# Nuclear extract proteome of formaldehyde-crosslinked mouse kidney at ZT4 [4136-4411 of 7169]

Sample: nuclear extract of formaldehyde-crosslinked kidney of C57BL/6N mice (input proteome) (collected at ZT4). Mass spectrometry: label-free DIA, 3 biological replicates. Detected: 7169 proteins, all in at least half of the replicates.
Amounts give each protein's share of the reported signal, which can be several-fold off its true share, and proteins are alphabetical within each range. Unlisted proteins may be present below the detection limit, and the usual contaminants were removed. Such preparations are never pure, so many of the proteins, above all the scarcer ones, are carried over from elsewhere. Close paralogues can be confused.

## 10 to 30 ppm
• 1110059E24Rik [J3QNR9]
• Acsl5 [Q8JZR0] | usual location: mitochondrion and endoplasmic reticulum
• Ada [P03958] | usual location: cell membrane and cell junction
• Afap1l1 [Q8BZI0] | usual location: cytoplasm and cell projection
• Anapc5 [Q8BTZ4] | usual location: nucleus and cytoplasm
• Ankrd13a [Q80UP5] | usual location: cell membrane and late endosome
• Ankrd49 [Q8VE42] | usual location: nucleus
• Anks1a [P59672] | usual location: cytoplasm and cell projection
• Ap1m2 [Q9WVP1] | usual location: Golgi and cytoplasmic vesicle
• Ap1s1 [P61967] | usual location: Golgi and cytoplasmic vesicle membrane
• Arhgap29 [Q8CGF1]
• Arhgap35 [Q91YM2] | usual location: cytoplasm and cytoskeleton
• Arhgap5 [P97393] | usual location: cytoplasm and cell membrane
• Arl2 [Q9D0J4] | usual location: mitochondrion and cytoplasm
• Arrb1 [Q8BWG8] | usual location: cytoplasm and nucleus
• Art3 [Q8R2G4] | usual location: cell membrane
• Atp5a1 [D3Z6F5]
• Atp6ap2 [Q9CYN9] | usual location: endoplasmic reticulum and lysosome
• Babam2 [Q8K3W0] | usual location: cytoplasm and nucleus
• Bag5 [Q8CI32]
• Bcl10 [Q9Z0H7] | usual location: cytoplasm and membrane raft
• Bicd2 [Q921C5] | usual location: Golgi and cytoplasm
• Borcs7 [Q9CRC6] | usual location: lysosome
• Bpnt2 [Q80V26] | usual location: Golgi
• C6 [E9Q6D8] | usual location: secreted and target cell membrane
• Ccdc134 [Q8C7V8] | usual location: endoplasmic reticulum and secreted
• Ccdc85c [E9Q6B2] | usual location: cell junction and tight junction
• Cdc16 [Q8R349]
• Cdo1 [P60334]
• Cert1 [Q9EQG9] | usual location: cytoplasm and Golgi
• Cfp [P11680] | usual location: secreted
• Chd1l [Q9CXF7] | usual location: nucleus and chromosome
• Chmp5 [Q9D7S9] | usual location: cytoplasm and cytosol
• Clasp2 [Q8BRT1] | usual location: cytoplasm and cytoskeleton
• Clcn3 [P51791] | usual location: cytoplasmic vesicle and secretory vesicle membrane
• Clec16a [Q80U30] | usual location: endosome membrane and lysosome
• Cobl [Q5NBX1] | usual location: cell membrane and cytoplasm
• Cog1 [Q9Z160] | usual location: Golgi
• Cog4 [Q8R1U1] | usual location: cytoplasm and cytosol
• Cpsf2 [O35218] | usual location: nucleus
• Csk [P41241] | usual location: cytoplasm and cell membrane
• Ctps1 [P70698] | usual location: cytoplasm and cytosol
• Ctr9 [Q62018] | usual location: nucleus
• Cyp20a1 [Q8BKE6] | usual location: membrane
• Cyp27a1 [Q9DBG1] | usual location: mitochondrion
• Cyp2s1 [Q9DBX6] | usual location: endoplasmic reticulum and microsome membrane
• Dad1 [P61804] | usual location: endoplasmic reticulum
• Ddc [O88533]
• Ddx56 [Q9D0R4] | usual location: nucleus and nucleolus
• Dera [Q91YP3] | usual location: cytoplasm and cytoplasmic granule
• Dgat1 [Q9Z2A7] | usual location: endoplasmic reticulum
• Dhx38 [Q80X98]
• Dmac2 [Q9D7K5] | usual location: mitochondrion
• Dnajb2 [Q9QYI5] | usual location: cytoplasm and nucleus
• Dnajc5 [P60904] | usual location: cytoplasm and cytosol
• Dnajc6 [Q80TZ3] | usual location: cytoplasmic vesicle and clathrin-coated vesicle
• Dock4 [P59764] | usual location: cell membrane and cytoplasm
• Dock7 [Q8R1A4] | usual location: cell projection and axon
• Dsg2 [O55111] | usual location: cell membrane and cell junction
• Dtd2 [Q8BHA3] | usual location: cytoplasm
• Ecm1 [Q61508] | usual location: secreted and extracellular space
• Edc4 [Q3UJB9] | usual location: cytoplasm and p-body
• Elp4 [Q9ER73] | usual location: cytoplasm and nucleus
• Emid1 [Q91VF5] | usual location: secreted and extracellular space
• Ensa [P60840] | usual location: cytoplasm
• Eppk1 [Q8R0W0] | usual location: cytoplasm and cytoskeleton
• Etfrf1 [Q91V16] | usual location: mitochondrion
• Evi5 [P97366] | usual location: nucleus and cytoplasm
• Exosc6 [Q8BTW3] | usual location: cytoplasm and nucleus
• Fadd [Q61160] | usual location: cytoplasm
• Fads2 [Q9Z0R9] | usual location: endoplasmic reticulum
• Fat1 [A0A087WRT4]
• Fbxl8 [Q8CIG9]
• Flnc [Q8VHX6] | usual location: cytoplasm and membrane
• Gabarapl2 [P60521] | usual location: cytoplasmic vesicle and autophagosome
• Gbp6 [A0A0G2JDV3] | usual location: cytoplasmic vesicle
• Gchfr [P99025] | usual location: nucleus and cytoplasm
• Gkap1 [Q9JMB0] | usual location: Golgi
• Gm55359 [A0A2I3BQS8]
• Gp9 [O88186] | usual location: membrane
• Gpatch2 [Q7TQC7] | usual location: nucleus and nucleolus
• Gpc6 [Q9R087] | usual location: cell membrane and secreted
• Gpkow [Q56A08] | usual location: nucleus
• Gpt [Q8QZR5] | usual location: cytoplasm
• Hccs [P53702] | usual location: mitochondrion and membrane
• Herc1 [E9PZP8]
• Herpud1 [Q9JJK5] | usual location: endoplasmic reticulum
• Hspa2 [P17156] | usual location: cytoplasm and cytoskeleton
• Hspa4l [P48722] | usual location: cytoplasm and nucleus
• Hycc2 [Q8C729] | usual location: cytoplasm and cytosol
• Idi1 [P58044] | usual location: peroxisome
• Ifit3 [Q64345] | usual location: cytoplasm and mitochondrion
• Ift52 [Q62559] | usual location: cell projection and cilium
• Igfals [P70389] | usual location: secreted and extracellular space
• Impdh2 [P24547] | usual location: cytoplasm and nucleus
• Inpp1 [P49442]
• Inpp5b [Q8K337] | usual location: cytoplasm and cytosol
• Ints12 [Q9D168] | usual location: nucleus
• Ints6 [Q6PCM2] | usual location: nucleus and chromosome
• Isca1 [Q9D924] | usual location: mitochondrion
• Itga5 [P11688] | usual location: cell membrane and cell junction
• Itgb2 [P11835] | usual location: cell membrane and membrane raft
• Itih3 [Q61704] | usual location: secreted
• Itprid2 [Q922B9] | usual location: cytoplasm
• Jam3 [Q9D8B7] | usual location: cell membrane and cell junction
• Kank1 [E9Q238] | usual location: cytoplasm and cell cortex
• Kank4 [Q6P9J5] | usual location: cytoplasm
• Kcnj10 [Q9JM63] | usual location: membrane and basolateral cell membrane
• Kif12 [Q9D2Z8] | usual location: cytoplasm and cytoskeleton
• Ldlr [P35951] | usual location: cell membrane and membrane
• Lmf2 [Q8C3X8] | usual location: endoplasmic reticulum
• Lrch4 [Q921G6] | usual location: cell membrane
• Lrrc19 [Q8BZT5] | usual location: membrane
• Lrrc40 [Q9CRC8]
• Lurap1l [Q8K2P1]
• Lzts3 [A2AHG0] | usual location: synapse and postsynaptic density
• Magi2 [Q9WVQ1] | usual location: cytoplasm and late endosome
• Man2a1 [P27046] | usual location: Golgi
• Manba [Q8K2I4] | usual location: lysosome
• Maz [P56671] | usual location: nucleus
• Mcu [Q3UMR5] | usual location: mitochondrion
• Mcur1 [Q9CXD6] | usual location: mitochondrion
• Med19 [Q8C1S0] | usual location: nucleus
• Med27 [Q9DB40] | usual location: nucleus
• Meis1 [Q60954] | usual location: nucleus
• Metap1d [Q9CPW9] | usual location: mitochondrion
• Mettl15 [Q9DCL4] | usual location: mitochondrion
• Mid1ip1 [Q9CQ20] | usual location: nucleus and cytoplasm
• Mllt10 [O54826] | usual location: nucleus
• Mlx [O08609] | usual location: cytoplasm and nucleus
• Mmtag2 [Q99LX5]
• Mndal [D0QMC3] | usual location: nucleus
• Mocos [Q14CH1]
• Mpi [Q924M7] | usual location: cytoplasm
• Mre11 [Q61216] | usual location: nucleus and chromosome
• Mrm2 [Q9CPY0] | usual location: mitochondrion
• Mrpl35 [Q9CQL6] | usual location: mitochondrion
• Mrpl42 [Q9CPV3] | usual location: mitochondrion
• Mtarc1 [Q9CW42] | usual location: mitochondrion and membrane
• Mtg1 [Q8R2R6] | usual location: mitochondrion
• Mtm1 [Q9Z2C5] | usual location: cytoplasm and cell membrane
• Mtnd5 [P03921] | usual location: mitochondrion
• Mvk [Q9R008] | usual location: cytoplasm and peroxisome
• Myorg [Q69ZQ1] | usual location: nucleus and endoplasmic reticulum
• Naglu [O88325]
• Ncoa2 [Q61026] | usual location: nucleus
• Ndufa3 [Q9CQ91] | usual location: mitochondrion
• Necap2 [Q9D1J1] | usual location: cytoplasmic vesicle and clathrin-coated vesicle membrane
• Neo1 [P97798] | usual location: cell membrane
• Ngly1 [Q9JI78] | usual location: cytoplasm
• Nherf4 [Q99MJ6] | usual location: cell membrane and cytoplasm
• Nipbl [Q6KCD5] | usual location: nucleus and chromosome
• Nktr [P30415] | usual location: cell membrane
• Nr3c1 [P06537] | usual location: cytoplasm and nucleus
• Nubp1 [Q9R060] | usual location: cytoplasm and nucleus
• Nxn [P97346] | usual location: cytoplasm and cytosol
• Ocln [Q61146] | usual location: cell membrane and cell junction
• Optn [Q8K3K8] | usual location: cytoplasm and perinuclear region
• Orm1 [Q60590] | usual location: secreted
• Osbpl11 [Q8CI95] | usual location: late endosome membrane and Golgi
• Pacs2 [Q3V3Q7] | usual location: endoplasmic reticulum and mitochondrion
• Pcbp3 [P57722] | usual location: cytoplasm
• Pcif1 [P59114] | usual location: nucleus
• Pex16 [Q91XC9] | usual location: peroxisome
• Pfas [Q5SUR0] | usual location: cytoplasm
• Pisd [Q8BSF4] | usual location: mitochondrion and cytoplasm
• Pja1 [O55176]
• Plbd1 [Q8VCI0] | usual location: lysosome
• Plod3 [Q9R0E1] | usual location: rough endoplasmic reticulum and endoplasmic reticulum
• Polr1c [P52432] | usual location: nucleus and cytoplasm
• Pon3 [Q62087] | usual location: secreted and extracellular space
• Ppfibp2 [O35711]
• Ppp1cc [P63087] | usual location: cytoplasm and nucleus
• Ppp1r9a [H3BJD6]
• Ppp6c [Q9CQR6] | usual location: mitochondrion and cytoplasm
• Prex2 [Q3LAC4]
• Prkrip1 [Q9CWV6] | usual location: nucleus and nucleolus
• Prpf38a [Q4FK66] | usual location: nucleus
• Prr15 [Q9D1T5]
• Prxl2a [Q9CYH2] | usual location: cytoplasm and secreted
• Psme3ip1 [Q91WE2] | usual location: nucleus
• Ptpn13 [Q64512] | usual location: cytoplasm and cytoskeleton
• Ptpra [P18052] | usual location: cell membrane and cell junction
• Ptprg [Q05909] | usual location: membrane
• Pycr2 [Q922Q4] | usual location: cytoplasm and mitochondrion
• Pyroxd2 [Q3U4I7] | usual location: mitochondrion
• Q149G0 UPF0561 protein C2orf68 homolog
• Rab35 [Q6PHN9] | usual location: cell membrane and membrane
• Rabgap1 [A2AWA9] | usual location: cytoplasm and cytosol
• Rabgap1l [A6H6A9] | usual location: early endosome and Golgi
• Rabgef1 [Q9JM13] | usual location: cytoplasm and early endosome
• Rabl3 [Q9D4V7]
• Rassf8 [Q8CJ96]
• Rbis [Q0VG62] | usual location: nucleus and nucleolus
• Rcc2 [Q8BK67] | usual location: nucleus and nucleolus
• Rdh14 [Q9ERI6]
• Rell1 [Q8K2J7] | usual location: cell membrane
• Rhot1 [Q8BG51] | usual location: mitochondrion
• Rmnd5a [Q80YQ8] | usual location: nucleus and nucleoplasm
• Rnf11 [Q9QYK7] | usual location: early endosome and recycling endosome
• Rnf13 [O54965] | usual location: endoplasmic reticulum and late endosome membrane
• Rogdi [Q3TDK6] | usual location: nucleus and presynapse
• rp9 [P97762] | usual location: nucleus
• Rpain [Q9CWY9] | usual location: nucleus
• Rpp25l [Q99JH1] | usual location: nucleus
• Rreb1 [Q3UH06] | usual location: nucleus
• Rsrc1 [Q9DBU6] | usual location: nucleus and cytoplasm
• Rtf1 [A2AQ19] | usual location: nucleus and nucleoplasm
• Sall1 [Q9ER74] | usual location: nucleus
• Sarg [Q8BI29] | usual location: cytoplasm
• Sbf1 [Q6ZPE2] | usual location: cytoplasm and perinuclear region
• Scyl1 [Q9EQC5] | usual location: cytoplasm and cytoskeleton
• Serpina3n [Q91WP6] | usual location: secreted
• Serpind1 [P49182]
• Setd7 [Q8VHL1] | usual location: nucleus and chromosome
• Sfswap [Q3USH5] | usual location: nucleus
• Sfxn3 [Q91V61] | usual location: mitochondrion
• Shb [Q6PD21] | usual location: cytoplasm and cell membrane
• Shroom3 [Q9QXN0] | usual location: cell junction and adherens junction
• Shroom4 [Q1W617] | usual location: cytoplasm and cytoskeleton
• Slain2 [Q8CI08] | usual location: cytoplasm and cytoskeleton
• Slc22a2 [O70577] | usual location: basolateral cell membrane and basal cell membrane
• Slc22a7 [Q91WU2] | usual location: basolateral cell membrane and apical cell membrane
• Slc25a15 [Q9WVD5] | usual location: mitochondrion
• Slc5a8 [Q8BYF6] | usual location: apical cell membrane
• Slc9a1 [Q61165] | usual location: cell membrane and basolateral cell membrane
• Smad5 [P97454] | usual location: cytoplasm and nucleus
• Smarca4 [Q3TKT4] | usual location: nucleus
• Smpd4 [Q6ZPR5] | usual location: endoplasmic reticulum and Golgi
• Sox6 [P40645] | usual location: nucleus and cytoplasm
• Spast [Q9QYY8] | usual location: membrane and endoplasmic reticulum
• Sumf1 [Q8R0F3] | usual location: endoplasmic reticulum
• Synpo2 [Q91YE8] | usual location: nucleus and cytoplasm
• Sypl1 [O09117] | usual location: cytoplasmic vesicle membrane and melanosome
• Taf6 [Q62311] | usual location: nucleus
• Tars1 [Q9D0R2] | usual location: cytoplasm
• Tars2 [Q3UQ84] | usual location: mitochondrion
• Tax1bp1 [Q3UKC1] | usual location: cytoplasm and mitochondrion
• Tbc1d22a [Q8R5A6]
• Tead1 [P30051] | usual location: nucleus
• Them6 [Q80ZW2] | usual location: secreted
• Tmem109 [Q3UBX0] | usual location: nucleus and endoplasmic reticulum
• Tmod1 [P49813] | usual location: cytoplasm and cytoskeleton
• Tnpo2 [Q99LG2] | usual location: cytoplasm and nucleus
• Tp53bp1 [P70399] | usual location: nucleus and chromosome
• Trappc1 [Q5NCF2] | usual location: Golgi and endoplasmic reticulum
• Trim32 [Q8CH72] | usual location: cytoplasm
• Trim47 [Q8C0E3] | usual location: cytoplasm and nucleus
• Trim72 [Q1XH17] | usual location: cell membrane and sarcolemma
• Trmu [Q9DAT5] | usual location: mitochondrion
• Tsen34 [Q8BMZ5] | usual location: nucleus and nucleolus
• Tstd3 [Q9D0B5]
• Ttc19 [Q8CC21] | usual location: mitochondrion
• Twf2 [Q9Z0P5] | usual location: cytoplasm and cytoskeleton
• Txnrd3 [Q99MD6] | usual location: cytoplasm and nucleus
• Ubxn4 [Q8VCH8] | usual location: endoplasmic reticulum and nucleus
• Uevld [Q3U1V6]
• Unc80 [Q8BLN6] | usual location: cell membrane and cell projection
• Usf2 [Q64705] | usual location: nucleus
• Vcpip1 [Q8CDG3] | usual location: nucleus and cytoplasm
• Vps18 [Q8R307] | usual location: late endosome membrane and lysosome
• Vps33b [P59016] | usual location: late endosome membrane and lysosome
• Wdr26 [Q8C6G8] | usual location: cytoplasm and nucleus
• Wnk1 [P83741] | usual location: cytoplasm and nucleus
• Xdh [Q00519] | usual location: cytoplasm and peroxisome
• Xpnpep2 [B1AVD1] | usual location: cell membrane
• Xpnpep3 [B7ZMP1] | usual location: mitochondrion and cytoplasm
• Xpo7 [Q9EPK7] | usual location: cytoplasm and nucleus
• Ywhah [P68510] | usual location: cytoplasm
• Zc3h11a [Q6NZF1] | usual location: nucleus
• Zfr [O88532] | usual location: nucleus and cytoplasm
• Znf503 [Q7TMA2] | usual location: nucleus
• Znf512 [Q69Z99] | usual location: nucleus
• Znf740 [Q6NZQ6] | usual location: nucleus
• Zng1 [Q8VEH6] | usual location: nucleus
• Zw10 [O54692] | usual location: cytoplasm and endoplasmic reticulum